# Protein composition of Trypanosoma cruzi Sylvio X10/4 epimastigotes in culture (rows 1–241 of 1934)

Epimastigotes are the replicating form of Trypanosoma cruzi, the agent of Chagas disease, and live in the gut of the triatomine insect vector. Here epimastigotes of strain Sylvio X10/4, a representative of discrete typing unit TcI, were grown in liver infusion tryptose medium with fetal calf serum and harvested in exponential growth. Whole-cell protein extracts were digested and measured by label-free mass spectrometry.

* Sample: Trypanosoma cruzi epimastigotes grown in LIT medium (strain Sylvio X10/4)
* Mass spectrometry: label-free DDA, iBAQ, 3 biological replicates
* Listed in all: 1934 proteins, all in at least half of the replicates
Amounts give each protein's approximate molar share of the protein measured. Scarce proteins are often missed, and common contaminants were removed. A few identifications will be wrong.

rank	symbol	protein_id	name	amount (ppm)
1	Tc00.1047053506563.40	P08562	Tubulin beta chain	82000
2	Tc00.1047053411235.9	Q27352	Tubulin alpha chain	53000
3	TCDM_13771	V5BAE8	Histone H4	30000
4	Tc00.1047053511635.10	Q4CTD8	Histone H2B	23000
5	KMP-11	Q9U6Z1	Kinetoplastid membrane protein 11	22000
6	Tc00.1047053511461.20	P33447	Tyrosine aminotransferase	14000
7	CYP	Q9U664	Peptidyl-prolyl cis-trans isomerase	14000
8	Q2TJB4	Q2TJB4	Dehydrogenase	13000
9	G5	B5U6U3	Elongation factor 1-alpha	11000
10	TCDM_04067	V5BRU1	Enolase	10000
11	HSP60	Q95046	Chaperonin HSP60, mitochondrial	10000
12	Tc00.1047053510099.120	Q4DAE1	D-isomer specific 2-hydroxyacid dehydrogenase-protein, putative	10000
13	MOQ_001461	K2PB50	Glucose-regulated protein 78, putative	9400
14	TCDM_10134	O61083	Glutamate dehydrogenase	8500
15	ppdk2	Q9GN79	Pyruvate, phosphate dikinase	8400
16	H2A	Q9U701	Histone H2A	8300
17	MOQ_008090	K2NGT6	Epsilon tubulin, putative	7900
18	Tc00.1047053509105.140	Q4DBM7	Heat shock protein 85, putative	7300
19	Tc00.1047053508441.20	Q4DB81	Glycosomal phosphoenolpyruvate carboxykinase, putative	7200
20	TCDM_14033	V5BEW0	Histone H3	6700
21	Tc00.1047053506983.39	Q4CYU3	Calpain-like cysteine peptidase, putative	6700
22	TCDM_00490	V5BBS9	Aldo-keto reductase	6600
23	Tc00.1047053487507.10	Q4CVR5	Tryparedoxin peroxidase, putative	6400
24	TCDM_00869	V5BVY2	Aspartate aminotransferase	6100
25	Tc00.1047053506195.110	Q4DXL5	Malate dehydrogenase	6100
26	Tc00.1047053506943.50	Q4DCN9	Glyceraldehyde-3-phosphate dehydrogenase	5600
27	O61084	O61084	Putative malate dehydrogenase	5600
28	CALA2	P18061	Calmodulin	5400
29	TCDM_09537	V5BEA8	2-amino-3-ketobutyrate coenzyme A ligase	5100
30	Tc00.1047053507681.150	Q4DW38	40S ribosomal protein S24	5100
31	Tc00.1047053510121.20	Q4DQ27	Phosphotransferase	5000
32	MOQ_001997	K2NEV5	Heat shock 70 kDa protein, mitochondrial, putative	4400
33	Tc00.1047053510963.90	Q4D3T1	Elongation factor 2, putative	4400
34	Tc00.1047053508479.340	Q4E2I6	Succinate--CoA ligase	4100
35	Tc00.1047053509141.40	Q4CSK6	Mitochondrial outer membrane protein porin	4100
36	Tc00.1047053507681.20	Q4DW49	Succinate--CoA ligase	4000
37	Tc00.1047053509997.30	Q4D1B8	Tryparedoxin, putative	4000
38	Tc00.1047053508741.170	Q4E355	Glycerate kinase	3900
39	Tc00.1047053508209.100	Q4DFB0	10 kDa heat shock protein, putative	3800
40	Tc00.1047053508707.200	Q4E256	Nucleoside diphosphate kinase	3600
41	TCDM_14332	V5BWH4	40S ribosomal protein S27	3600
42	Tc00.1047053509233.180	Q4DTX7	ATP synthase subunit beta	3600
43	Tcc2i18.9	P35066	Histone H2A	3500
44	Tc00.1047053509793.50	Q4CY60	Uncharacterized protein	3500
45	Tc00.1047053505183.30	Q4DJ68	Malic enzyme	3400
46	Tc00.1047053505683.10	Q4CLW8	Methyltransferase	3300
47	Tc00.1047053508411.10	Q4D8D3	Cofilin/actin depolymerizing factor, putative	3300
48	CBS5	Q9BH24	Cystathionine beta-synthase 1	3200
49	Tc00.1047053510669.20	Q4CR48	Gim5A protein, putative	3100
50	Tc00.1047053511019.90	Q4DI29	Superoxide dismutase	3000
51	TCDM_14382	V5BE16	ACB domain-containing protein	3000
52	TCDM_01533	V5DQT9	DJ-1/PfpI domain-containing protein	2900
53	Tc00.1047053506925.120	Q4E4N4	Eukaryotic translation initiation factor 5A	2900
54	MOQ_007824	K2MMQ6	Adenosylhomocysteinase	2700
55	Tc00.1047053510877.30	Q4DPV7	DNA/RNA-binding protein Alba-like domain-containing protein	2700
56	TCDM_14426	V5BQE2	40S ribosomal protein S26	2700
57	Tc00.1047053510823.70	P26643	Large ribosomal subunit protein P1	2700
58	TCDM_06784	V5DBY4	Tc52 protein	2600
59	TCDM_07871	V5BDQ2	Activated protein kinase C receptor homolog	2600
60	Tc00.1047053409117.20	Q4D6I5	40S ribosomal protein S14, putative	2600
61	Tc00.1047053506679.100	Q4E093	40S ribosomal protein S18, putative	2600
62	Tc00.1047053508475.10	Q4D6H7	Ribosomal protein S20, putative	2500
63	TCDM_14524	V5BDJ2	Ribosomal protein L36	2500
64	Tc00.1047053510301.20	Q4D0Q0	Fructose-bisphosphate aldolase	2500
65	Tc00.1047053504425.60	Q4DFP0	NADP-dependent alcohol hydrogenase, putative	2400
66	TCDM_01461	V5BU59	dTDP-glucose 4,6-dehydratase	2400
67	Tc00.1047053510309.40	Q6IWF5	Ribosomal P protein type 1	2400
68	TCDM_02068	V5B756	S-adenosylmethionine synthase	2400
69	Tc00.1047053505977.26	P26795	Large ribosomal subunit protein P2-B	2400
70	TCDM_07607	V5BE97	Nascent polypeptide-associated complex subunit beta	2400
71	P40270	P40270	Histone H1.C8/H1.M1	2400
72	Tc00.1047053506247.220	Q4E133	Histidine ammonia-lyase	2300
73	TCDM_13942	V5BSX5	Dynein light chain	2300
74	Tc00.1047053508693.50	Q4DTV8	Amidinotransferase	2300
75	TCDM_06736	V5BBE1	Ubiquitin/ribosomal protein S27a	2300
76	Tc00.1047053508675.29	Q4D066	Calpain-like cysteine peptidase, putative	2300
77	TCDM_14059	V5BNA6	U-rich RNA-binding protein UBP-2	2300
78	Tc00.1047053511215.119	Q4DIF6	69 kDa paraflagellar rod protein, putative	2300
79	TCDM_00069	V5DUJ1	Polyadenylate-binding protein	2300
80	Tc00.1047053506405.149	Q4DED2	Ribosomal protein L21E (60S), putative	2300
81	Tc00.1047053503611.20	Q4E078	Ribosomal protein L24, putative	2300
82	Tc00.1047053511903.40	Q4DU88	Hydroxymethylglutaryl-coenzyme A synthase N-terminal domain-containing protein	2200
83	TCDM_00273	V5BX72	60S ribosomal protein L13	2200
84	Tc00.1047053509671.80	Q4CU61	60S ribosomal protein L5, putative	2100
85	TCDM_05015	V5BF65	Cytochrome c oxidase subunit IV	2100
86	Tc00.1047053508503.20	Q4D214	Cytochrome c oxidase subunit V, putative	2100
87	TCDM_14216	V5BRX6	40S ribosomal protein S5	2100
88	Tc00.1047053510065.30	Q4CWM1	IgE-dependent histamine-releasing factor, putative	2100
89	Tc00.1047053504001.10	Q4CW23	DNA/RNA-binding protein Alba-like domain-containing protein	2000
90	TCDM_05641	V5BDL0	Actin	2000
91	TCDM_00169	V5DUQ5	Cystathione gamma lyase	2000
92	Tc00.1047053508551.20	Q4CQG0	40S ribosomal protein S12	2000
93	TCDM_14191	V5BU68	Ribosomal protein L37	2000
94	MOQ_003131	K2MCT5	Paraflagellar rod protein 3, putative	2000
95	Tc00.1047053504045.110	Q4D9S6	Urocanate hydratase, putative	2000
96	Tc00.1047053504001.20	Q4CW22	DNA/RNA-binding protein Alba-like domain-containing protein	2000
97	Tc00.1047053511585.190	Q4E162	Probable eukaryotic initiation factor 4A	2000
98	Tc00.1047053508461.500	Q4E4Q8	60S ribosomal protein L27A/L29, putative	2000
99	Tc00.1047053504121.30	Q4CQW2	60S ribosomal protein L4, putative	2000
100	Tc00.1047053510761.14	Q4DG45	60S ribosomal protein L26, putative	2000
101	Tc00.1047053508197.10	Q4CNF4	60S ribosomal protein L11, putative	2000
102	Tc00.1047053511903.110	Q4DU83	40S ribosomal protein S8	1900
103	Tc00.1047053510241.50	Q4DD50	60S ribosomal protein L10, putative	1900
104	Tc00.1047053509683.117	Q4D5P4	40S ribosomal protein S4	1900
105	Tc00.1047053509499.14	Q4CX87	Tryparedoxin peroxidase, putative	1900
106	mcar-1	Q6ZXC0	Metallocarboxypeptidase	1900
107	Tc00.1047053504181.20	Q4DTQ1	40S ribosomal protein S23, putative	1900
108	Tc00.1047053508277.120	Q4CQQ9	Ribosomal protein S6, putative	1800
109	Tc00.1047053511001.9/Tc00.1047053503635.59	Q4DZ41	Small ribosomal subunit protein eS1B	1800
110	Tc00.1047053504199.20	Q4CVJ1	P25-alpha	1800
111	TCDM_07580	V5B9L7	14-3-3 protein	1800
112	Tc00.1047053509747.20	Q4DD81	60S ribosomal protein L22, putative	1800
113	Tc00.1047053506263.10	Q4CU52	D-isomer specific 2-hydroxyacid dehydrogenase-protein, putative	1800
114	Tc00.1047053510257.80	Q4DBK5	Peptidase M20/M25/M40, putative	1700
115	Tc00.1047053509455.80	Q4DIB9	GTP-binding nuclear protein	1700
116	Tc00.1047053511181.100	Q4DPQ8	60S ribosomal protein L2, putative	1700
117	Tc00.1047053506585.40	Q4D620	Glucose-regulated protein 78, putative	1700
118	Tc00.1047053507837.50	Q4D4L4	40S ribosomal protein S11, putative	1700
119	TCDM_06755	V5AW43	Proline racemase	1700
120	Tc00.1047053508355.250	P26796	Large ribosomal subunit protein uL10	1700
121	RpL7a	Q9BMP0	Ribosomal protein L7a-like protein	1700
122	TCDM_01578	V5DQB8	Succinyl-CoA:3-ketoacid-coenzyme A transferase	1700
123	Tc00.1047053510769.49	Q4DSU0	40S ribosomal protein S6	1700
124	FCABP	P07749	Flagellar calcium-binding protein	1700
125	Tc00.1047053511419.40	Q4D193	Phosphoglycerate kinase	1600
126	Tc00.1047053510783.49	Q4CZ48	Cytochrome c oxidase subunit 10, putative	1600
127	Tc00.1047053510101.30	Q4E3Q5	60S ribosomal protein L28, putative	1600
128	TCDM_11669	V5AJG2	Trypanothione reductase	1600
129	TCF1	Q6B9P5	14-3-3 protein	1600
130	A0A1S5Q854	A0A1S5Q854	Glutathione peroxidase	1600
131	RPL18	Q4DZP2	Large ribosomal subunit protein eL18	1600
132	TCDM_03483	V5B3K7	Flagellum targeting protein kharon1	1600
133	Tc00.1047053506679.140	Q4E088	40S ribosomal protein S10, putative	1600
134	Tcc2i18.5	Q8ST48	Putative 40S ribosomal protein S15	1500
135	TCDM_13852	V5BGT2	Ribosomal protein S29	1500
136	TCDM_08011	V5D947	1,2-Dihydroxy-3-keto-5-methylthiopentene dioxygenase	1500
137	Tc00.1047053511001.120	Q4DZ31	60S ribosomal protein L18a	1500
138	Tc00.1047053510889.120	Q4E2N8	Alanine aminotransferase, putative	1500
139	A0A1B1R0Z3	A0A1B1R0Z3	Carboxypeptidase	1500
140	Tc00.1047053511621.50	Q6XD84	SR RNA-binding protein	1500
141	Tc00.1047053509003.30	Q4CW64	Calpain-like cysteine peptidase, putative	1500
142	Tc00.1047053506593.19	Q4CUC8	Ribosomal protein S7, putative	1500
143	TCDM_13763	V5BRX2	Cytochrome b5	1500
144	TCP2a	Q26944	TcP2a-RA	1400
145	TCDM_00802	P52270	Triosephosphate isomerase, glycosomal	1400
146	Tc00.1047053510163.20	P34715	Elongation factor 1-gamma	1400
147	Tc00.1047053508323.100	Q4DFL2	I/6 autoantigen, putative	1400
148	Tc00.1047053506885.14	Q4DXW6	Ribosomal protein L37	1400
149	Tc00.1047053506211.160	Q4DYK2	ADP,ATP carrier protein 1, mitochondrial, putative	1400
150	Tc00.1047053511237.60	Q4D7C8	40S ribosomal protein S33, putative	1400
151	Tc00.1047053510879.110	Q4DJX1	Ribosomal protein L3, putative	1400
152	Tc00.1047053508207.110	Q4DVM4	60S ribosomal protein L7, putative	1300
153	PZFP1	O77233	Poly-zinc finger protein 1	1300
154	Tc00.1047053508415.40	Q4D7Y8	ADP-ribosylation factor 1, putative	1300
155	Tc00.1047053510821.60	Q4CZG5	Ribonucleoprotein p18, mitochondrial, putative	1300
156	Tc00.1047053509151.140	Q4DI49	60S ribosomal protein L23a, putative	1300
157	C3747_18g163	Q8T1Q1	Alcohol dehydrogenase 4	1300
158	TCDM_07857	V5BI57	Malate dehydrogenase	1300
159	Tc00.1047053511071.171	Q4DHZ9	60S ribosomal protein L12, putative	1300
160	TCDM_07391	V5DAL2	Ribosomal protein L38	1300
161	Tc00.1047053506367.30	Q4DFX2	acireductone dioxygenase (Fe(2+)-requiring)	1300
162	TCH3	O15637	Plasma membrane ATPase	1300
163	Tc00.1047053506559.470	Q4E581	Ribosomal protein L35A, putative	1300
164	Tc00.1047053507081.130	Q4DGT6	HpcH/HpaI aldolase/citrate lyase domain-containing protein	1300
165	TCDM_00059	V5BT91	Prostaglandin F2alpha synthase	1200
166	MOQ_004172	K2MA70	Chaperonin containing t-complex protein, putative	1200
167	Tc00.1047053509213.120	Q4DGX6	Peptidase M20/M25/M40, putative	1200
168	Tc00.1047053509717.90	Q4DMG1	Short chain 3-hydroxyacyl-coa dehydrogenase, putative	1200
169	Tc00.1047053511025.50	Q4DD39	Glucosamine-6-phosphate isomerase	1200
170	MOQ_004733	K2N085	Glycosomal malate dehydrogenase, putative	1200
171	NACA	Q8MUQ9	NAC alpha	1100
172	Tc00.1047053507711.20	Q4DZS6	Paraflagellar rod component	1100
173	TCDM_00667	V5BWF3	40S ribosomal protein S21	1100
174	TCDM_14383	V5BRP1	Ubiquitin-conjugating enzyme-like protein	1100
175	RPL23	Q94776	Large ribosomal subunit protein uL14	1100
176	Tc00.1047053507089.270	Q4DWL8	Dihydrolipoyl dehydrogenase	1100
177	Tc00.1047053507241.30	O96507	Arginine kinase	1100
178	Tc00.1047053503453.30	Q4D8K4	60S ribosomal protein L30, putative	1100
179	Tc00.1047053506835.30	Q4DGQ2	60S ribosomal protein L9, putative	1100
180	TCDM_13834	V5BSE4	40S ribosomal protein S13	1100
181	TCDM_03472	V5BT80	Kinetoplast-associated protein	1100
182	Tc00.1047053506213.80	Q4DC23	60S ribosomal protein L17, putative	1100
183	TCDM_03948	V5DIT8	2-oxoisovalerate dehydrogenase beta subunit	1100
184	MOQ_006487	K2N4W9	60S ribosomal protein L13a, putative	1100
185	Tc00.1047053509551.70	Q4DJJ4	CS domain-containing protein	1000
186	Tc00.1047053507925.40	Q4D360	Pyridoxal kinase, putative	1000
187	Tc00.1047053506297.330	Q4E0N6	40S ribosomal protein S15a, putative	990
188	Tc00.1047053511627.110	Q4D832	Heat shock protein DnaJ, putative	990
189	Tc00.1047053507689.40	Q4CYZ5	Glutamamyl carboxypeptidase, putative	990
190	Tc00.1047053508461.410	Q4E4R8	T-complex protein 1, eta subunit, putative	990
191	Tc00.1047053510879.20	Q4DJY1	Ribosomal protein S19, putative	980
192	Tc00.1047053511903.120	Q4DU82	Transketolase	980
193	Tc00.1047053510437.40	Q4D123	Malate dehydrogenase	960
194	Tc00.1047053506303.80	Q4DN44	R27-2 protein	950
195	Tc00.1047053508899.54	Q4DMP7	Uncharacterized protein	950
196	Tc00.1047053503715.30	Q4CZR0	Small GTP-binding protein Rab1, putative	950
197	TCDM_08179	V5D8Q5	Acetylornithine deacetylase	920
198	Tc00.1047053504575.15	Q4CT35	Ubiquinol-cytochrome C reductase, putative	920
199	Tc00.1047053508707.310	Q4E246	Uncharacterized protein	910
200	Tc00.1047053511283.10	Q4E2V9	Nuclear segregation protein	910
201	Tc00.1047053506861.30	Q4CTR5	Ldp23-like protein G1	910
202	TCDM_13970	V5BMX8	Paraflagellar rod component	910
203	Tc00.1047053510719.30	Q4DXV5	60S ribosomal protein L29	910
204	TCDM_01553	V5DQA0	Carboxypeptidase	900
205	TCDM_07023	V5AVB0	ATPase alpha subunit	900
206	TCDM_05955	V5BM55	2,3-bisphosphoglycerate-independent phosphoglycerate mutase	890
207	Tc00.1047053508543.30	Q4DSJ7	40S ribosomal protein S9, putative	880
208	TCDM_05540	V5DES7	Cytoskeleton-associated protein CAP5.5	880
209	Tc00.1047053508823.70	Q4D6I3	P27 protein	880
210	TPNI	Q8T8E0	Tryparedoxin	880
211	Tc00.1047053506577.54	Q4DR87	60S ribosomal protein L6	870
212	Tc00.1047053509045.20	Q4CNG3	Co-chaperone GrpE, putative	870
213	TCP17	O96876	Protein TCP17	870
214	Tc00.1047053510507.20	Q4D7M6	3-ketoacyl-CoA thiolase, putative	860
215	TCDM_14523	V5DR98	Protein disulfide isomerase	860
216	TCDM_08056	V5BHK0	Transaldolase	860
217	Tc00.1047053506789.334	Q4DZV6	Uncharacterized protein	860
218	TCDM_14427	V5ATH5	60S ribosomal protein L32	850
219	TCDM_14322	V5C333	60S ribosomal subunit protein L31	850
220	Tc00.1047053408437.20	Q4CPU3	Uncharacterized protein	840
221	Tc00.1047053506773.44	Q4DQF8	Cytochrome b5, putative	840
222	Tc00.1047053507519.140	Q4DNZ4	Adenine phosphoribosyltransferase, putative	840
223	Tc00.1047053509429.320	Q4E0J7	Cruzipain	820
224	Tc00.1047053506821.210	Q4DNM4	NADH-cytochrome b5 reductase	820
225	Tc00.1047053503833.40	Q4DIZ9	40S ribosomal protein S2, putative	820
226	TCDM_01468	V5BPL8	Pyridoxal kinase	810
227	TCDM_04366	V5BGW3	Mitochondrial DNA polymerase beta	810
228	Tc00.1047053503719.20	Q4CQU0	40S ribosomal protein SA	810
229	Tc00.1047053509105.70	Q4DKI7	Thiol-dependent reductase 1, putative	800
230	Tc00.1047053511815.170	Q4DJ92	Uncharacterized protein	800
231	TCDM_05145	V5AZD0	Phosphoribulokinase/uridine kinase domain-containing protein	790
232	TCDM_14028	V5B959	Protein tyrosine phosphatase	790
233	Tc00.1047053504157.10	Q4DGN8	Heterogeneous nuclear ribonucleoprotein H/F, putative	790
234	TCDM_06214	V5BCG0	Tricarboxylate carrier	790
235	TCDM_04768	V5BFP9	Dihydrolipoamide acetyltransferase	780
236	Tc00.1047053510339.50	Q4DA73	Spermidine synthase, putative	780
237	Tc00.1047053503899.20	Q4DEK4	40S ribosomal protein S16, putative	770
238	Tc00.1047053504433.10	Q4D2I4	ADP-ribosylation factor 3, putative	770
239	Tc00.1047053509965.290	Q4E0T1	p22 protein, putative	760
240	Tc00.1047053503679.10	Q4CRK6	Aspartate aminotransferase	760
241	TCDM_09013	V5B6G6	Carboxypeptidase	760

Alpha and beta tubulin lead the list, consistent with the dense subpellicular microtubule corset of trypanosomes, followed by core histones and kinetoplastid membrane protein 11. Glycosomal and mitochondrial metabolic enzymes such as pyruvate, phosphate dikinase, glycosomal phosphoenolpyruvate carboxykinase, malate dehydrogenases and glutamate dehydrogenase rank high, as does tyrosine aminotransferase.